PA1676, Transmembrane protein in Pseudomonas aeruginosa [Q9I349]

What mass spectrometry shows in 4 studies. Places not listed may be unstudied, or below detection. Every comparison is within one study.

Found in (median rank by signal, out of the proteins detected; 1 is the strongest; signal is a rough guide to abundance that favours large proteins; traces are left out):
cultured cells (Pseudomonas aeruginosa with Pseudomonas phage WCHPA-P1)	#2200 of 3400 (1 study)
cultured cells	#2700 of 4100 (1 study)

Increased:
carbenicillin (4 h) vs untreated 4 h control, in Pseudomonas aeruginosa clinical isolate LESB58 grown in cation-adjusted Mueller-Hinton broth: 23-fold (n=4)
oxaborole-resistant mutant 5 vs wild type, in Pseudomonas aeruginosa cultured in LB medium to early stationary phase: 2.6-fold (n=4)
oxaborole-resistant mutant 7 vs wild type, in Pseudomonas aeruginosa cultured in LB medium to early stationary phase: 2.8-fold (n=4)
oxaborole-resistant mutant 10 vs wild type, in Pseudomonas aeruginosa cultured in LB medium to early stationary phase: 2.1-fold (n=4)
oxaborole-resistant mutant 11 vs wild type, in Pseudomonas aeruginosa cultured in LB medium to early stationary phase: 2.6-fold (n=4)